**max-2 Serine/threonine-protein kinase max-2, Caenorhabditis elegans [G5EGQ3]**

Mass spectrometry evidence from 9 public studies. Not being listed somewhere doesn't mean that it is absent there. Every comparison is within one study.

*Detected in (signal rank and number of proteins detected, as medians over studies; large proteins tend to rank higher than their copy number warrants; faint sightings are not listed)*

- whole organism: no. 2800 of 5100 (3 studies, 2800 to 2900)
- young adult: no. 2900 of 5200 (2 studies, 2700 to 3200)
- whole animal: no. 3200 of 6000 (1 study)
- L4 larva: no. 3600 of 6000 (1 study)
- whole body: no. 3300 of 4900 (2 studies, 3200 to 3300)

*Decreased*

- daf-2(e1370) vs wild type, both at day 15 of adulthood, in whole adult C. elegans worms: 3.6-fold (n=4)